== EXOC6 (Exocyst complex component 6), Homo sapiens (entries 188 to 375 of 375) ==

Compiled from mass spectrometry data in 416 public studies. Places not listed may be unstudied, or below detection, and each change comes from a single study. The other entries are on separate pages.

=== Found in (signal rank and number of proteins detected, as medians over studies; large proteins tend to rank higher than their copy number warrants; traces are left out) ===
* BLM cells; rank 4100 of 7700 (1 study)
* MD55A3 cells; rank 4100 of 7700 (1 study)
* Ishikawa cells; rank 3900 of 6800 (1 study)
* liver spheroids; rank 3600 of 5900 (1 study)
* pancreatic tumor; rank 4200 of 8200 (2 studies, 3600 to 4900)
* MM6 cells; rank 3600 of 5900 (1 study)
* NCI-H2030 cells; rank 3700 of 6200 (1 study)
* Jurkat cells; rank 4100 of 7600 (6 studies, 2700 to 4700)
* KG-1a cells; rank 3600 of 6000 (1 study)
* iPSC-derived cardiomyocytes; rank 5000 of 11000 (1 study)
* Huh7 cells; rank 4200 of 7900 (6 studies, 3600 to 5300)
* exocrine pancreas parenchyma; rank 3600 of 5900 (1 study)
* TIG-3 cells; rank 3900 of 6700 (1 study)
* jejunal enteroids; rank 3900 of 6700 (1 study)
* U2OS cells; rank 4200 of 7700 (6 studies, 770 to 5000)
* UT-7 cells; rank 3700 of 5900 (1 study)
* coronary artery endothelial cells; rank 3300 of 4800 (1 study)
* AGS cells; rank 3500 of 5300 (3 studies, 2900 to 3600)
* 22Rv1 cells; rank 3900 of 6700 (3 studies, 2300 to 4100)
* 2-cell embryo; rank 3800 of 6100 (1 study)
* kidney tubulointerstitium; rank 4000 of 6800 (1 study)
* Caco-2 cells; rank 4100 of 7100 (2 studies, 3600 to 4500)
* BT-549 cells; rank 4100 of 7200 (2 studies, 3700 to 4500)
* SW480 cells; rank 4200 of 7400 (6 studies, 3500 to 4300)
* iPSC-derived neurons; rank 4400 of 8100 (3 studies, 3300 to 4900)
* enteroids; rank 3900 of 6300 (1 study)
* A549 cells (Homo sapiens with Human adenovirus C serotype 5); rank 3600 of 5600 (1 study)
* A431 cells; rank 4300 of 7900 (1 study)
* prostate cancer cells; rank 4800 of 9600 (1 study)
* MDA-MB-231-LM2 cells; rank 3700 of 5600 (1 study)
* HMy2.C1R cells; rank 4300 of 7700 (1 study)
* colorectal tumor; rank 4900 of 10000 (1 study)
* HCT-15 cells; rank 3600 of 5400 (1 study)
* SK-BR-3 cells; rank 3700 of 5600 (1 study)
* exocrine pancreas; rank 4100 of 6700 (1 study)
* SET-2 cells; rank 3800 of 5900 (1 study)
* SKM-1 cells; rank 3900 of 6000 (1 study)
* NB4 cells; rank 3900 of 6000 (1 study)
* embryonic stem cells; rank 4900 of 9300 (2 studies, 4500 to 5200)
* Huh7 cells (Homo sapiens with SARS coronavirus); rank 4100 of 6500 (1 study)
* vertebra; rank 3800 of 5700 (1 study)
* pancreatic neuroendocrine neoplasm; rank 4200 of 7000 (1 study)
* urothelial cells (Homo sapiens with BK polyomavirus); rank 4400 of 7500 (1 study)
* MCF10A cells; rank 4400 of 7400 (3 studies, 3000 to 4900)
* urothelial cells; rank 4400 of 7500 (1 study)
* BE(2)-C cells; rank 4400 of 7400 (1 study)
* HEL92.1.7 cells; rank 3900 of 5800 (1 study)
* RS4;11 cells; rank 3900 of 5800 (1 study)
* EOL-1 cells; rank 3900 of 5900 (1 study)
* ML-2 cells; rank 3900 of 5800 (1 study)
* HCT116 cells; rank 4600 of 7800 (7 studies, 2700 to 5100)
* valve interstitial cells; rank 4500 of 7600 (1 study)
* mesenchymal stem cells; rank 4500 of 7500 (1 study)
* OCI-AML5 cells; rank 4000 of 5900 (1 study)
* SD-1 cells; rank 3900 of 5700 (1 study)
* LNCaP AI cells; rank 4300 of 6700 (1 study)
* kidney cortex; rank 4100 of 6200 (1 study)
* HPAC cells; rank 4100 of 6100 (1 study)
* gastric cancer cell lines; rank 4600 of 7500 (1 study)
* ovarian tumor; rank 4800 of 8100 (2 studies, 4700 to 4800)
* breast tumor; rank 4000 of 5800 (2 studies, 3400 to 4700)
* QBI-293 cells; rank 4400 of 7000 (1 study)
* cholangiocytes; rank 4600 of 7500 (1 study)
* DAOY cells; rank 4500 of 7000 (1 study)
* PLB-985 cells; rank 4100 of 5900 (1 study)
* OCI-AML3 cells; rank 4200 of 6000 (1 study)
* colon cancer cells; rank 4200 of 6100 (1 study)
* 1BR3-hTERT cells; rank 4600 of 7400 (1 study)
* fibroblasts; rank 4400 of 6800 (1 study)
* neural stem cells; rank 4900 of 8400 (2 studies, 4100 to 5700)
* fibroblasts (Homo sapiens with human cytomegalovirus); rank 4400 of 6600 (1 study)
* medulloblastoma; rank 4900 of 8200 (1 study)
* HepG2 cells; rank 4900 of 8200 (6 studies, 4100 to 5700)
* organotypic epidermis; rank 4400 of 6700 (1 study)
* lung adenocarcinoma cells; rank 4600 of 7100 (2 studies, 3900 to 5200)
* giant cell tumor of bone cells; rank 4600 of 7000 (1 study)
* embryoid bodies; rank 5300 of 9500 (1 study)
* medulloblastoma tumor; rank 5000 of 8300 (1 study)
* HFFF-TERT fibroblasts; rank 4500 of 6900 (2 studies, 3500 to 5500)
* foreskin fibroblasts; rank 5200 of 9000 (1 study)
* osteosarcoma cells; rank 4600 of 7100 (1 study)
* colon goblet cells; rank 4500 of 6800 (1 study)
* induced pluripotent stem cells; rank 4900 of 8000 (3 studies, 4400 to 6500)
* SK-MEL-28 cells; rank 5800 of 11000 (1 study)
* renal proximal tubular epithelial cells (Homo sapiens with BK polyomavirus); rank 4900 of 7500 (1 study)
* mammary xenograft tumor (Homo sapiens with Mus musculus); rank 5100 of 8100 (1 study)
* LPS141 cells; rank 5100 of 8200 (1 study)
* HFFF-TERT fibroblasts (Homo sapiens with Vaccinia virus); rank 4700 of 6900 (2 studies, 3800 to 5700)
* renal proximal tubular epithelial cells; rank 5000 of 7500 (1 study)
* iPSC-derived dopaminergic neurons; rank 5400 of 8800 (1 study)
* OPM-2 cells; rank 5200 of 8100 (1 study)
* iPSC-derived endothelial cells; rank 4700 of 6700 (1 study)
* melanoma cells; rank 4900 of 7400 (1 study)
* synovial membrane; rank 4800 of 7000 (1 study)
* WM239A cells; rank 4900 of 7100 (1 study)
* OV81.2 cells; rank 4900 of 7200 (1 study)
* liver metastasis; rank 4900 of 7000 (1 study)
* KYSE-270 cells; rank 5300 of 8300 (1 study)
* SU.86.86 cells; rank 5200 of 7900 (1 study)
* GAMG cells; rank 5000 of 7400 (1 study)
* HMC3 cells; rank 5300 of 8200 (1 study)
* Ewing sarcoma cells; rank 5100 of 7300 (1 study)
* D283 Med cells; rank 5900 of 9600 (1 study)
* Merkel cell carcinoma xenograft tumor (Homo sapiens with Mus musculus); rank 6400 of 11000 (1 study)
* LP-1 cells; rank 5600 of 8100 (1 study)
* lentoid bodies; rank 6000 of 8700 (1 study)

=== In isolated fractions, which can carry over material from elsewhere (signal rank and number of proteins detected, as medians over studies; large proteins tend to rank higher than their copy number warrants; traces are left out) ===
* HEK293T cells, REEP5-positive ER membrane vesicles; rank 320 of 3700 (1 study)
* HEK293 cells, polysome fractions 11-20; rank 280 of 2300 (1 study)
* HEK293 cells, polysome fractions 9-10; rank 460 of 2900 (1 study)
* HEK293T cells, microsomes; rank 940 of 6400 (1 study)
* plasma cells, cell surface; rank 1000 of 3500 (1 study)
* A549 cells, early endosomes (Homo sapiens with Influenza A virus); rank 2000 of 7400 (1 study)

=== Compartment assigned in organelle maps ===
* cytosol; NCI-H1568 cells, HEK293 cells
* cytosol, including cytoskeleton; HCC827 cells

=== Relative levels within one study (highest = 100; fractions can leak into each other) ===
* T47D cells 100, MCF7 cells 85, CAL-51 cells 78, HCC1419 cells 76, down to BT-20 cells 41
* liver sinusoidal endothelial cells 100, Kupffer cells 59, hepatic stellate cells 10
* RKO cells 100, HT-29 cells 68, induced pluripotent stem cells 32
* SK-MEL-1 cells 100, SH-4 cells 71, SK-MEL-3 cells 64, G-361 cells 60, down to RPMI-7951 cells 39
* TT cells 100, COR-L24 cells 29, SU.86.86 cells 9, KYSE-270 cells 9
* HEK293T cells 100, SK-N-AS cells 55, Jurkat cells 51, CAL-33 cells 29
* HEK293T cells 100, RPE1 cells 89, HCT116 cells 49, U2OS cells 38
* K562 cells 100, SK-MEL-147 cells 91, NCI-H2030 cells 84, MCF7 cells 78, down to LPS141 cells 36
* Panc 10.05 cells 100, PANC-1 cells 44, HPAC cells 23, SW1990 cells 11, down to AsPC-1 cells 1
* fractions of neural stem cells: cytosol 100, whole 76, nucleus 26
* fractions of HEK293T cells: REEP5-positive ER membrane vesicles 100, microsomes 30, whole 22

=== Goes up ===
* human A1847 ovarian cancer cells; dBET6-resistant vs parental: 1.8-fold (n=4)
* human Calu-3 cells; SARS-CoV-2 infection (24 h) vs mock: 1.3-fold (n=3)
* 10-week cortical organoids differentiated from human induced pluripotent stem cells vs human induced pluripotent stem cells (UCLiOO017-A-1 line); cortical organoids (IDMA medium) vs undifferentiated iPSCs: quantified only in IDMA organoid (n=3)
* 10-week cortical organoids differentiated from human induced pluripotent stem cells vs human induced pluripotent stem cells (UCLiOO017-A-1 line); cortical organoids (BrainPhys medium) vs undifferentiated iPSCs: quantified only in BrainPhys organoid (n=3)
* human hiPSC-derived Ngn2-induced neurons vs human hiPSCs; Ngn2-induced neurons (18 days) vs hiPSCs: 4.3-fold (n=2)
* H9 human embryonic stem cells differentiating into induced neurons by NGN2 induction; day 4 vs day 0 of neuronal differentiation: 1.3-fold (n=2)
* H9 human embryonic stem cells differentiating into induced neurons by NGN2 induction; day 6 vs day 0 of neuronal differentiation: 1.4-fold (n=2)
* human iPSC-derived cells carrying doxycycline-inducible NGN2, cultured feeder-free; day 7 of neuronal induction vs undifferentiated iPSCs: 1.6-fold (n=3)
* human iPSC-derived cells carrying doxycycline-inducible NGN2, cultured feeder-free; day 14 of neuronal induction vs undifferentiated iPSCs: 2.1-fold (n=3)
* human KOLF2.1J iPSCs differentiated into neurons in culture; day 14 of neuronal differentiation vs undifferentiated iPSCs: 1.5-fold (n=5)
* human KOLF2.1J iPSCs differentiated into neurons in culture; day 21 of neuronal differentiation vs undifferentiated iPSCs: 1.6-fold (n=5)
* human KOLF2.1J iPSCs differentiated into neurons in culture; day 28 of neuronal differentiation vs undifferentiated iPSCs: 1.5-fold (n=5)
* liver tissue from patients with hepatocellular carcinoma; hepatocellular carcinoma tumor vs adjacent non-tumor tissue: 1.8-fold (n=124)
* human LNCaP cells grown in charcoal-stripped serum medium; 10 nM R1881 vs ethanol vehicle: 2.1-fold (n=3)
* human MCF7 breast cancer cells; long-term estrogen deprivation vs parental regular medium: 1.5-fold (n=3)
* primary human myotubes differentiated in culture from skeletal muscle myoblasts in serum-free medium; day 10 vs day 1 of differentiation, with IGF1: quantified only in +IGF1 day 10 (n=4)
* in vitro differentiated human SGBS adipocytes; rosiglitazone vs DMSO (8 days): 1.5-fold (n=3)
* in vitro differentiated human SGBS adipocytes; 10 µM TCBPS vs DMSO (8 days): 1.5-fold (n=4)
* human SH-SY5Y neuroblastoma cells; differentiated vs undifferentiated, wild type: 1.8-fold (n=3)
* human naive pluripotent stem cells differentiated in 2D culture toward trophectoderm; 2% DMSO vs N2B27 medium without DMSO: 2.5-fold

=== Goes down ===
* human A375 melanoma cells; gemcitabine (20 nM, 24 h) vs untreated: 1.5-fold (n=3)
* human A549 cells; PR8 wild-type influenza A virus infection vs mock: 1.6-fold (n=6)
* human A549 cells; PR8 virus with NS1 F103/M106 infection vs mock: 1.5-fold (n=6)
* extracellular vesicles isolated from human amniotic fluid; term vs second trimester gestation: 2.5-fold (n=6)
* primary B cells isolated from human peripheral blood and cultured; EBV infection (4 days) vs uninfected: 1.3-fold (n=3)
* primary B cells isolated from human peripheral blood and cultured; EBV infection (7 days) vs uninfected: 1.4-fold (n=3)
* primary B cells isolated from human peripheral blood and cultured; EBV infection (14 days) vs uninfected: 1.8-fold (n=3)
* primary B cells isolated from human peripheral blood and cultured; EBV infection (28 days) vs uninfected: 1.8-fold (n=3)
* human iPSC-derived cardiomyocytes; day 60 vs day 5 of maturation, wild type: quantified only in WT day 5 (n=3)
* human KOLF2.1J iPSCs differentiated into neurons in culture; day 7 of neuronal differentiation vs undifferentiated iPSCs: 1.5-fold (n=5)
* human LX-2 hepatic stellate cell line lysates; TGF-β1 vs untreated: 1.6-fold (n=6)
* human MCF7 breast cancer cells; STARD7 shRNA knockdown vs control shRNA: 1.6-fold (n=3)
* human PaTu-8988T pancreatic cancer cells; 5 uM brequinar (24 h) vs DMSO: 1.3-fold (n=3)
* human ReNcell neural stem cells differentiated into neurons; day 3 vs day 0 of neuronal induction, 2D culture: 1.4-fold (n=2)
* human ReNcell neural stem cells differentiated into neurons; day 8 vs day 0 of neuronal induction, 2D culture: 1.8-fold (n=2)
* human ReNcell neural stem cells differentiated into neurons; day 18 vs day 0 of neuronal induction, 2D culture: 1.5-fold (n=2)
* human SH-SY5Y neuroblastoma cells; retinoic acid (7 days) vs vehicle: quantified only in vehicle 7 d (n=3)
* sputum of people with cystic fibrosis; ELX/TEZ/IVA treatment vs baseline before treatment: 1.9-fold (n=23)
* PMA-differentiated human THP-1 macrophages vs human THP-1 cells; PMA-differentiated M0 macrophages vs undifferentiated THP-1 monocytes: 1.7-fold (n=3)

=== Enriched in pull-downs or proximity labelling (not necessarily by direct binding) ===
* streptavidin pull-downs of biotinylated proteins from human cells with doxycycline-inducible TurboID fusions; RAF1 catalytic domain-TurboID vs GFP-TurboID, both amino acid starved for 30 min: 2.3-fold (n=3)
* streptavidin pull-downs of BN2-labeled proteins from human cells with doxycycline-inducible APEX2-ILK; APEX2-ILK induced vs not induced: 2.4-fold (n=3)
* Sec61b pull-downs from human HEK293 cells; wild-type Sec61b pull-down vs control pull-down: quantified only in Sec61b WT (n=2)
* Sec61b pull-downs from human HEK293 cells; wild-type Sec61b pull-down with ER stress-inducing drug vs control pull-down: quantified only in Sec61b WT + drug (n=2)
* anti-HA immunoprecipitates from human HEK293 cells stably expressing GFP or HA-tagged mouse iRhom2; wild-type iRhom2-3xHA pull-down vs GFP control: quantified only in wild-type iRhom2 (n=3)
* APEX2 proximity-labelling streptavidin pull-downs from human HEK293 Flp-In T-REx cells; APEX2-ULK1 vs APEX2 alone, both with non-targeting siRNA: 3.9-fold (n=3)
* APEX2 proximity-labelling streptavidin pull-downs from human HEK293 Flp-In T-REx cells; APEX2-ULK1 vs APEX2 alone, both with FIP200 siRNA: 2.4-fold (n=3)
* APEX2 proximity-labelling streptavidin pull-downs from human U2OS Flp-In T-REx cells expressing mitochondria-anchored FRB-FIS1; APEX2-ULK1 wild type vs APEX2 alone, both tethered to mitochondria: 3.8-fold (n=3)

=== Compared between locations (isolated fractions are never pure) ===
* Homo sapiens CD4+ T cells; nucleus vs cytosol, resting cells: 2.7-fold lower (n=3)
* Homo sapiens CD4+ T cells; membrane/organelle fraction vs cytosol, resting cells: 2.1-fold lower (n=3)
* Homo sapiens cultured cells; nucleus vs cytoplasm in mock-infected cells: 24-fold higher (n=4)
* Homo sapiens; immortalized HCMEC/D3 cells vs primary HBMVEC: 1.6-fold lower (n=3)
* human HEK293T cells expressing cleavable epitope-tagged REEP5; microsomes vs cell lysate: 1.4-fold higher (n=3)
* Homo sapiens; HepG2 cells vs PH5CH hepatocytes: 2-fold lower (n=3)
* Homo sapiens; HLE cells vs PH5CH hepatocytes: 2-fold lower (n=3)
* Homo sapiens; HT-29 cells vs iPSCs: 2.1-fold higher (n=3)
* Homo sapiens; hiPS cells vs HEK293 cells, both carrying inducible KRAB-dCas9: 5.9-fold lower (n=3)
* human neural stem cells; nucleus vs cytosol: 3.8-fold lower (n=4)
* Homo sapiens; RKO cells vs iPSCs: 3.1-fold higher (n=3)
* Homo sapiens; skull vs pelvis: 1.7-fold lower (n=15)

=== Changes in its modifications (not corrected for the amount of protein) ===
* S446 phosphorylation (Q8TAG9): human BL-2 Burkitt lymphoma cells; 30 min anti-IgM stimulation vs unstimulated, both with DMSO solvent: 1.5-fold higher (n=2)
* S446 phosphorylation (Q8TAG9): human RPE-1 retinal pigment epithelial cells; kinase-dead DYRK1A(K188R)-SFB vs wild-type DYRK1A-SFB overexpression: 1.6-fold higher (n=4)
* S7 phosphorylation (Q8TAG9): human retinal pigment epithelial cells; okadaic acid vs untreated: 1.5-fold lower (n=3)
* Y154 and/or Y155 phosphorylation (Q8TAG9): human BL-2 Burkitt lymphoma cells; 30 min anti-IgM stimulation vs unstimulated, both with DMSO solvent: 3-fold higher (n=2)